Ropporin-1-like protein (Ropn1l), Mus musculus [Q9EQ00]

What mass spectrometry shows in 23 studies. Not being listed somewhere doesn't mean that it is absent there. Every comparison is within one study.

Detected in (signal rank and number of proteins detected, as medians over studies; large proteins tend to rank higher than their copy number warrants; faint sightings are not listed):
round spermatids  #330 of 6100 (2 studies, 280 to 390)
testis  #450 of 4800 (10 studies, middle half 330 to 650)
sperm  #880 of 4200 (3 studies, 730 to 1800)
alveolar type 2 cells  #1800 of 3700 (1 study)
forebrain  #3800 of 7600 (1 study)
lung  #4400 of 8500 (2 studies, 4100 to 4800)
astrocytes  #4300 of 6800 (2 studies, 4000 to 4600)

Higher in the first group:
zygotene vs leptotene spermatocytes, in sorted male germ cells from mouse testis: 3x (n=3)
early pachytene vs zygotene spermatocytes, in sorted male germ cells from mouse testis: 2.7x (n=3)

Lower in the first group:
Tmem232 knockout vs wild type, in sperm from the cauda epididymis of 8-week-old male mice: 2x (n=3)
human aromatase overexpression (AROM+) vs wild type, in testis of 11-month-old male mice: 2.5x (n=3)
Mov10l1 conditional knockout vs littermate control, in testes of adult mice: 2.4x (n=5)
NHWD870 (4 mg/kg, 3 weeks) vs untreated, in testis of six-week-old male C57 mice: 1.3x (n=3)